Cap-associated protein CAF20 (CAF20) in Saccharomyces cerevisiae

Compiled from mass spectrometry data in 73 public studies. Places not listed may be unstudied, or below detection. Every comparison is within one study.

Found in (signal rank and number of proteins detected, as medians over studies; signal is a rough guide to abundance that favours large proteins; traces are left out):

- cultured cells  #940 of 3300 (64 studies, middle half 690 to 1300)
- colonies  #990 of 2500 (1 study)
- meiotic cells  #1600 of 2600 (1 study)

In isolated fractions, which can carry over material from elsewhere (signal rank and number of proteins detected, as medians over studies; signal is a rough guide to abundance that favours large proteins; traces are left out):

- cultured cells, 78,000 g pellet  #250 of 2800 (1 study)
- cultured cells, 24,000 g pellet  #430 of 3400 (1 study)
- cultured cells, cytosol  #430 of 2600 (1 study)
- cultured cells, insoluble fraction  #630 of 3300 (1 study)
- cultured cells, 12,000 g pellet  #690 of 3600 (1 study)
- cultured cells, soluble fraction  #600 of 2700 (1 study)
- cultured cells, nucleus  #850 of 3300 (1 study)
- cultured cells, 6,000 g pellet  #990 of 4000 (1 study)

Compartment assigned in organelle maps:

- cytosol  yeast cells

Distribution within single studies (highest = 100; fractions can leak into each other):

- fractions of cultured cells: 78,000 g pellet 100, cytosol 72, 24,000 g pellet 58, 12,000 g pellet 37, down to 1,000 g pellet 20

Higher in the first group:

- 37 °C vs 23 °C in wild type — mitochondria isolated from Saccharomyces cerevisiae YPH499 cells — 3.4-fold (n=4)

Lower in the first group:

- tunicamycin (4 h) vs untreated — wild-type Saccharomyces cerevisiae cells grown in SCD medium — 1.8-fold (n=4)
- atg13 pho81 double deletion vs wild type, both under nitrogen starvation — Saccharomyces cerevisiae W303-derived yeast cells — 1.5-fold (n=3)
- ethanol vs glucose as carbon source, wild type — Saccharomyces cerevisiae cells — 1.7-fold (n=4)
- glucose starvation in SC medium for 1 h vs exponential growth in glucose medium — haploid Saccharomyces cerevisiae cells grown in SCD medium — 2.1-fold (n=4)

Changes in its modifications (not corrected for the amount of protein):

- S127 phosphorylation (P12962): rapamycin for 1 h vs untreated, in npr1 deletion cells — Saccharomyces cerevisiae cells grown in synthetic dextrose complete medium — 1.6-fold lower (n=3)
- S154 phosphorylation (P12962): 8 days of starvation vs exponential growth, both untreated — Saccharomyces cerevisiae cells grown in SD medium — 5-fold lower (n=3)
- S78 phosphorylation (P12962): rapamycin for 1 h vs untreated, in npr1 deletion cells — Saccharomyces cerevisiae cells grown in synthetic dextrose complete medium — 2.2-fold higher (n=3)
- S78 phosphorylation (P12962): 8 days of starvation vs exponential growth, both untreated — Saccharomyces cerevisiae cells grown in SD medium — 10-fold lower (n=3)
- S78 phosphorylation (P12962): heat shock vs exponential growth, both untreated — Saccharomyces cerevisiae cells grown in SD medium — 2.5-fold higher (n=3)
- S78 phosphorylation (P12962): nitrogen starvation vs exponential growth, wild type — Saccharomyces cerevisiae wild-type cells grown in synthetic dextrose complete medium — 1.5-fold higher (n=6)
- S78 phosphorylation (P12962): starvation vs exponential growth — Saccharomyces cerevisiae BY4741 cells — 1.6-fold lower (n=2)
- S91 phosphorylation (P12962): nitrogen starvation vs exponential growth, wild type — Saccharomyces cerevisiae wild-type cells grown in synthetic dextrose complete medium — 1.5-fold higher (n=6)
- S91 phosphorylation (P12962): starvation vs exponential growth — Saccharomyces cerevisiae BY4741 cells — 2.5-fold higher (n=2)
- T102 phosphorylation (P12962): rim15 deletion vs wild type, both treated with rapamycin for 1 h — Saccharomyces cerevisiae cells grown in synthetic dextrose complete medium — 3.6-fold higher (n=3)